**40S ribosomal protein S28 (GLYMA_03G205800) in Glycine max**

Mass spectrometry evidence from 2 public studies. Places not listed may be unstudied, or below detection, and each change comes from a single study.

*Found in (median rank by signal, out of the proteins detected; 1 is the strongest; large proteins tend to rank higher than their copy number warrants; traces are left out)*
* tofu	#120 of 1300 (1 study)
* tempeh (microbial community with Glycine max)	#140 of 1100 (1 study)
* root	#370 of 5500 (1 study)
* miso (microbial community with Glycine max)	#300 of 1200 (1 study)